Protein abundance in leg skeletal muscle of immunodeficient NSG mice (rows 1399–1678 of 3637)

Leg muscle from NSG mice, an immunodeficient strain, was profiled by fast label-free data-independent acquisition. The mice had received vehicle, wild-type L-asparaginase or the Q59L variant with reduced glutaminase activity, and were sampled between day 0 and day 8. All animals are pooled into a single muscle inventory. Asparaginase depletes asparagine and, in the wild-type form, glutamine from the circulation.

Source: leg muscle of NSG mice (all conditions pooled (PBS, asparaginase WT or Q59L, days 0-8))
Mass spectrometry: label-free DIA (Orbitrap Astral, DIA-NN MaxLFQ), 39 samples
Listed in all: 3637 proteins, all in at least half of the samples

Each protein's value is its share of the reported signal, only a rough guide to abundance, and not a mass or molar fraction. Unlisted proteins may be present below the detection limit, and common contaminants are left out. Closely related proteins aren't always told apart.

1399. Cdadc1  34 ppm, detected in 33 of 39
1400. Prmt5  34 ppm
1401. Tmt1a  34 ppm
1402. Rars1  34 ppm
1403. Myo1c  34 ppm
1404. Macf1  34 ppm, detected in 36 of 39
1405. Snx3  34 ppm
1406. Nudt9  34 ppm
1407. Snrpd2  34 ppm, detected in 37 of 39
1408. Cyth1  33 ppm, detected in 30 of 39
1409. Vps29  33 ppm
1410. Bola2  33 ppm, detected in 38 of 39
1411. Prkab2  33 ppm
1412. Cdc37  33 ppm, detected in 38 of 39
1413. Camk1  33 ppm, detected in 38 of 39
1414. Arl8b  33 ppm
1415. Ywhaq  33 ppm
1416. Ptges2  33 ppm
1417. Sh3glb1  33 ppm
1418. Preb  33 ppm
1419. Elavl1  33 ppm
1420. Dap3  33 ppm
1421. Dlg1  33 ppm
1422. Palm  33 ppm, detected in 38 of 39
1423. Nif3l1  33 ppm
1424. Pck1  33 ppm, detected in 28 of 39
1425. Mtarc2  33 ppm, detected in 36 of 39
1426. Lsm3  33 ppm
1427. Abcf2  33 ppm
1428. Emc2  33 ppm
1429. Mccc1  33 ppm
1430. Arfgap2  33 ppm
1431. Cbx3  33 ppm
1432. Rab3gap1  33 ppm, detected in 26 of 39
1433. Lactb2  33 ppm
1434. Tsn  33 ppm
1435. Gmps  33 ppm
1436. Prkag1  33 ppm
1437. Memo1  33 ppm
1438. Rpl30  32 ppm, detected in 35 of 39
1439. Rabggta  32 ppm
1440. Sarnp  32 ppm
1441. Eif3d  32 ppm
1442. Tubb3  32 ppm, detected in 38 of 39
1443. Erlin2  32 ppm
1444. Osbp  32 ppm
1445. Anp32e  32 ppm
1446. Vps37c  32 ppm
1447. Stoml2  32 ppm
1448. Pbdc1  32 ppm
1449. Rcn3  32 ppm, detected in 38 of 39
1450. Canx  32 ppm
1451. Cap1  32 ppm
1452. Hscb  32 ppm
1453. Rab6a  32 ppm
1454. Apex1  32 ppm, detected in 38 of 39
1455. Fn1  32 ppm
1456. Blvra  32 ppm
1457. Rap1b  32 ppm
1458. Mcu  32 ppm
1459. Tardbp  32 ppm
1460. Igbp1  32 ppm
1461. Gsta4  32 ppm
1462. Ghitm  32 ppm, detected in 38 of 39
1463. RTRAF  32 ppm
1464. Ppih  32 ppm
1465. Sync  32 ppm
1466. Fntb  31 ppm
1467. Sub1  31 ppm
1468. Kank2  31 ppm, detected in 38 of 39
1469. Dnaja4  31 ppm
1470. H1-5  31 ppm
1471. Abhd14b  31 ppm, detected in 37 of 39
1472. Nck1  31 ppm
1473. Apoe  31 ppm
1474. Hdgfl3  31 ppm, detected in 38 of 39
1475. Mecr  31 ppm
1476. Tfam  31 ppm
1477. Farsa  31 ppm
1478. Pir  31 ppm, detected in 37 of 39
1479. Ttc38  31 ppm
1480. Rpl35a  31 ppm
1481. Coq5  31 ppm
1482. Pdia6  31 ppm
1483. Dync1li1  31 ppm
1484. Itih2  31 ppm
1485. Frem2  31 ppm, detected in 21 of 39
1486. Cops3  31 ppm
1487. Copa  31 ppm
1488. Nid2  31 ppm
1489. Mrpl30  31 ppm, detected in 27 of 39
1490. Lrpap1  31 ppm
1491. Cacna1s  31 ppm
1492. Pank4  31 ppm
1493. Eif2a  31 ppm
1494. Apmap  31 ppm
1495. Tbca  31 ppm, detected in 38 of 39
1496. Tars3  31 ppm
1497. RtcA  31 ppm
1498. Aldh1l1  31 ppm, detected in 38 of 39
1499. Prune1  31 ppm
1500. Rab18  31 ppm
1501. Pls3  31 ppm
1502. Ostf1  31 ppm
1503. Copb2  31 ppm
1504. Nagk  31 ppm
1505. Ilk  31 ppm
1506. Msi2  31 ppm
1507. Serpinf2  31 ppm, detected in 38 of 39
1508. Itga2b  31 ppm, detected in 38 of 39
1509. Tatdn1  30 ppm
1510. Mkrn2  30 ppm
1511. Clns1a  30 ppm
1512. Acot9  30 ppm
1513. Ubqln1  30 ppm
1514. Rrbp1  30 ppm
1515. Psmd6  30 ppm
1516. Pitrm1  30 ppm
1517. Rpl3l  30 ppm
1518. Myh7b  30 ppm, detected in 32 of 39
1519. Prob1  30 ppm
1520. Ppp6c  30 ppm, detected in 36 of 39
1521. Ank1  30 ppm
1522. Map2k6  30 ppm
1523. Kif5b  30 ppm
1524. Vbp1  30 ppm
1525. Slc25a20  30 ppm
1526. Lars2  30 ppm, detected in 38 of 39
1527. Mlycd  30 ppm
1528. Tor1aip1  30 ppm
1529. Itpa  30 ppm
1530. Vps13d  30 ppm, detected in 28 of 39
1531. Otud6b  30 ppm
1532. Ninl  30 ppm, detected in 26 of 39
1533. Itih5  30 ppm, detected in 38 of 39
1534. Ecm1  30 ppm
1535. Mup3  30 ppm, detected in 23 of 39
1536. Gna13  30 ppm, detected in 34 of 39
1537. Aip  30 ppm
1538. Smchd1  30 ppm, detected in 25 of 39
1539. Tmem62  30 ppm, detected in 26 of 39
1540. Gsta3  30 ppm, detected in 28 of 39
1541. Cacng6  29 ppm, detected in 37 of 39
1542. Ppl  29 ppm, detected in 36 of 39
1543. Nefh  29 ppm, detected in 38 of 39
1544. Ykt6  29 ppm, detected in 32 of 39
1545. Cyb5r1  29 ppm
1546. Samhd1  29 ppm
1547. Hnrnpul2  29 ppm
1548. Pcyt1a  29 ppm
1549. Maoa  29 ppm
1550. Fscn1  29 ppm
1551. Nit1  29 ppm
1552. Vps25  29 ppm
1553. Uchl1  29 ppm, detected in 38 of 39
1554. Hexb  29 ppm
1555. Isg15  29 ppm
1556. Pip4k2a  29 ppm
1557. Nrap  29 ppm
1558. Cnn1  29 ppm, detected in 35 of 39
1559. Tnnt2  29 ppm, detected in 25 of 39
1560. Ssb  29 ppm
1561. Dnajc25  29 ppm, detected in 26 of 39
1562. Rala  29 ppm, detected in 38 of 39
1563. Afdn  29 ppm
1564. Arfgef2  29 ppm, detected in 23 of 39
1565. Akap12  29 ppm
1566. Fn3krp  29 ppm
1567. Agpat3  29 ppm, detected in 35 of 39
1568. Ap1m1  29 ppm, detected in 31 of 39
1569. Xirp2  29 ppm
1570. Ndufaf3  29 ppm
1571. Cotl1  29 ppm, detected in 37 of 39
1572. Lpp  29 ppm
1573. Sf3b2  29 ppm
1574. Cope  28 ppm
1575. S100a4  28 ppm, detected in 32 of 39
1576. Lrrc47  28 ppm
1577. Pdcd6ip  28 ppm
1578. Vat1  28 ppm
1579. Qars1  28 ppm
1580. Gaa  28 ppm
1581. Tsc22d3  28 ppm, detected in 35 of 39
1582. Snrnp200  28 ppm, detected in 36 of 39
1583. Timm10  28 ppm, detected in 32 of 39
1584. Nherf2  28 ppm
1585. Bub1b  28 ppm, detected in 35 of 39
1586. Larp1  28 ppm
1587. Cmpk2  28 ppm, detected in 34 of 39
1588. Sms  28 ppm
1589. Abi3bp  28 ppm
1590. Nfib  28 ppm, detected in 36 of 39
1591. Timm44  28 ppm
1592. Eif3h  28 ppm
1593. Gstm4  28 ppm
1594. Cul3  28 ppm
1595. Pakap  28 ppm
1596. Mrrf  28 ppm, detected in 34 of 39
1597. Lgals3  28 ppm, detected in 38 of 39
1598. Sephs1  28 ppm
1599. Ubxn1  28 ppm
1600. Hk1  28 ppm
1601. Sdf2  28 ppm
1602. Trappc3  28 ppm
1603. Psmb8  28 ppm, detected in 37 of 39
1604. Ces2c  28 ppm, detected in 35 of 39
1605. Aldh9a1  28 ppm
1606. Pym1  28 ppm, detected in 38 of 39
1607. Bcap31  28 ppm, detected in 38 of 39
1608. Csad  28 ppm, detected in 37 of 39
1609. Rbbp7  28 ppm
1610. Mtap  27 ppm
1611. Usp47  27 ppm
1612. Pgam5  27 ppm
1613. Sirt2  27 ppm
1614. Aldh5a1  27 ppm
1615. Map2k1  27 ppm
1616. Mrpl50  27 ppm
1617. Hddc2  27 ppm
1618. Asah1  27 ppm
1619. Npl  27 ppm
1620. Acss1  27 ppm
1621. Golga3  27 ppm
1622. Scly  27 ppm, detected in 38 of 39
1623. Plin3  27 ppm
1624. Wbp2  27 ppm
1625. Coa3  27 ppm, detected in 38 of 39
1626. Twf1  27 ppm, detected in 38 of 39
1627. L3hypdh  27 ppm, detected in 34 of 39
1628. Itgb1bp2  27 ppm
1629. Ate1  27 ppm
1630. Diaph1  27 ppm
1631. Appl1  27 ppm
1632. Pdk1  27 ppm, detected in 38 of 39
1633. Ech1  27 ppm
1634. Ppp1r12c  27 ppm, detected in 38 of 39
1635. Ace  27 ppm, detected in 37 of 39
1636. Itga7  27 ppm, detected in 36 of 39
1637. Zfyve19  27 ppm, detected in 37 of 39
1638. Stx7  27 ppm, detected in 38 of 39
1639. Clint1  27 ppm
1640. Ppp5c  27 ppm
1641. Lsm8  27 ppm
1642. Nmral1  27 ppm, detected in 34 of 39
1643. Rbmx  27 ppm
1644. Dcaf6  27 ppm
1645. Ccdc43  27 ppm
1646. Me2  27 ppm, detected in 33 of 39
1647. Postn  27 ppm
1648. Naa50  27 ppm
1649. Tubb6  27 ppm
1650. Pecam1  26 ppm, detected in 30 of 39
1651. Ddx1  26 ppm
1652. Snx5  26 ppm
1653. Obsl1  26 ppm
1654. Dync1h1  26 ppm, detected in 38 of 39
1655. Gpld1  26 ppm, detected in 34 of 39
1656. Mylk  26 ppm, detected in 38 of 39
1657. Dlgap4  26 ppm, detected in 37 of 39
1658. Vps36  26 ppm, detected in 38 of 39
1659. Pex39  26 ppm, detected in 32 of 39
1660. Sec31b  26 ppm
1661. Ruvbl2  26 ppm
1662. Ablim1  26 ppm
1663. Stxbp3  26 ppm
1664. Alpk3  26 ppm
1665. Anp32b  26 ppm, detected in 32 of 39
1666. Echdc1  26 ppm
1667. Metap2  26 ppm
1668. Nudt4  26 ppm, detected in 35 of 39
1669. Znf207  26 ppm
1670. Emd  26 ppm
1671. Art3  26 ppm
1672. Prxl2a  26 ppm
1673. Rap1gds1  26 ppm
1674. Echdc2  26 ppm
1675. Hp1bp3  26 ppm
1676. Tom1  26 ppm
1677. Cc2d1b  26 ppm
1678. Eps15  26 ppm